Title: Eukaryotic translation initiation factor 3 subunit D (MGAL_10B036759) in Mytilus galloprovincialis [A0A8B6EC57]

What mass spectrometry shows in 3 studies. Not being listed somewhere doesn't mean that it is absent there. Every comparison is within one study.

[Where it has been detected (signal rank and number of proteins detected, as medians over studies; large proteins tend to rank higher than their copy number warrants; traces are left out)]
- oocytes [rank 490 of 2700 (1 study)]
- gill [rank 860 of 3600 (1 study)]
- hemocytes [rank 660 of 1100 (1 study)]